## DnaJ subfamily C member 3 (APZ42_020500) in Daphnia magna

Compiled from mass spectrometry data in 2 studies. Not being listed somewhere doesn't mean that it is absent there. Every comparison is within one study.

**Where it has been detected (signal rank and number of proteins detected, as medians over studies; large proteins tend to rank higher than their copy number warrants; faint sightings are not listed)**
gut  rank 760 of 5000 (1 study)
whole body  rank 1200 of 4400 (1 study)
whole organism  rank 1200 of 2300 (1 study)